## B0564.7 RAP domain-containing protein in Caenorhabditis elegans [Q17532]

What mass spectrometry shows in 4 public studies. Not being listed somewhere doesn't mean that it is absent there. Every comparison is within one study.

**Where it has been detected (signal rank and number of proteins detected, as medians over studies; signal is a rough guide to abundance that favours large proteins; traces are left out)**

* larva — no. 1800 of 3300 (1 study)
* young adult — no. 2500 of 5200 (2 studies, 2400 to 2500)

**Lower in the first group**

* UV-B (60 mJ/cm2, 6 h) vs mock treatment — whole L1 larvae of Caenorhabditis elegans (wild type N2) — 1.6x (n=5)
* UV-B (60 mJ/cm2, 6 h) vs mock treatment — whole L1 larvae of Caenorhabditis elegans lin-52(n771) mutants — 1.6x (n=5)